Rattus norvegicus Ncstn (Nicastrin) [Q8CGU6]

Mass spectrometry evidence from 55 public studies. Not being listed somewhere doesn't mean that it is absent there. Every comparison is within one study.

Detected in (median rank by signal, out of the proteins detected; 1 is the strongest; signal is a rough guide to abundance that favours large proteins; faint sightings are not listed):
- Sertoli cells	#670 of 4400 (1 study)
- oligodendrocyte precursor cells	#680 of 3400 (1 study)
- intestinal fluid	#270 of 480 (1 study)
- NR8383 cells	#950 of 6000 (1 study)
- blood	#550 of 1400 (1 study)
- atrial cardiomyocytes	#1100 of 4400 (1 study)
- cultured neuronal cells	#1300 of 6300 (1 study)
- cardiac fibroblasts	#880 of 2800 (1 study)
- prostate	#1100 of 3900 (1 study)
- submandibular gland	#1300 of 4700 (1 study)
- bone marrow mesenchymal stromal cells	#1700 of 7300 (1 study)
- spermatocytes	#1300 of 4300 (1 study)
- cardiomyocytes	#1200 of 3500 (2 studies, 1100 to 1200)
- RCS cells	#1200 of 3400 (1 study)
- spermatids	#1400 of 4200 (1 study)
- NR8383 macrophages	#840 of 1300 (1 study)
- biotube graft	#930 of 1600 (1 study)
- kidney	#1700 of 5100 (5 studies, 1300 to 2300)
- cochlea	#1100 of 2000 (1 study)
- astrocytes	#1600 of 3700 (1 study)
- INS-1 832/13 cells	#1500 of 3200 (1 study)
- spleen	#1400 of 2600 (1 study)
- glomerulus	#2100 of 6200 (1 study)
- trigeminal ganglion	#1900 of 4800 (1 study)
- lung	#2000 of 5100 (3 studies, 1400 to 2000)
- medial prefrontal cortex	#1900 of 4500 (1 study)
- cardiomyocyte-neuron co-culture	#1400 of 2500 (1 study)
- ovary	#1500 of 2400 (1 study)
- cortical neurons	#2200 of 4700 (1 study)
- testis	#1800 of 3000 (4 studies, 1500 to 2000)
- liver	#1700 of 2700 (6 studies, 1200 to 2500)
- kidney tubules	#2500 of 5900 (1 study)
- INS-1 cells	#2300 of 5000 (1 study)
- INS-1E cells	#3400 of 10000 (1 study)
- heart primordium	#3000 of 7200 (1 study)
- primitive heart tube	#3000 of 7100 (1 study)
- spinal cord	#2600 of 4900 (3 studies, 1600 to 2800)
- brain	#2100 of 3200 (4 studies, 1900 to 3600)
- skeletal muscle	#2300 of 3400 (1 study)
- left atrium	#3000 of 5600 (1 study)
- PC12 cells	#2400 of 3600 (1 study)
- hippocampus	#3400 of 6800 (4 studies, 1900 to 4200)
- heart left ventricle	#2600 of 3900 (1 study)
- right atrium	#3300 of 5700 (1 study)
- frontal cortex	#3800 of 6700 (1 study)
- heart	#3500 of 5500 (4 studies, 2700 to 4200)
- neurointermediate lobe of pituitary	#4400 of 7000 (1 study)

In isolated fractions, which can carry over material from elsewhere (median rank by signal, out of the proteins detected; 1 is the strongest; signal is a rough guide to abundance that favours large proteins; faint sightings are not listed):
- cortical neurons, cell surface	#50 of 830 (1 study)
- INS-1E cells, membranes	#2100 of 9300 (1 study)

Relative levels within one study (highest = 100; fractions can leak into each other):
- kidney 100, testis 77, lung 72, skeletal muscle 48
- fractions of INS-1E cells: membranes 100, nucleus 58, whole 50, cytoplasm 2

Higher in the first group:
- angiotumoroid (tumor cells plus microvascular fragments) vs tumor cell spheroid, in angiotumoroids of primary rat breast tumor cells co-cultured with adipose-derived microvascular fragments in low-attachment culture vs spheroids of primary rat breast tumor cells grown in low-attachment culture: 1.6-fold (n=4)
- cryoapplication spinal cord injury site vs intact (15 h), in spinal cord of adult Sprague-Dawley rats: 1.7-fold (n=2)

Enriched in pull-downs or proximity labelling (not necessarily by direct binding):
- UV crosslinking vs no UV, after pacSph labelling, in streptavidin pull-downs of pacSph-labelled sphingolipid-protein complexes from Sgpl1-knockout rat Ins1E cells: 5.2-fold (n=4, technical repeats)

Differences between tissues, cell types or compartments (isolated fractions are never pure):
- cytoplasm vs total lysate, in Rattus norvegicus INS-1E cells: 27-fold lower (n=3)
- membrane fraction vs total lysate, in Rattus norvegicus INS-1E cells: 1.5-fold higher (n=3)
- leg muscle vs kidney, in Rattus norvegicus: 1.9-fold lower (n=4)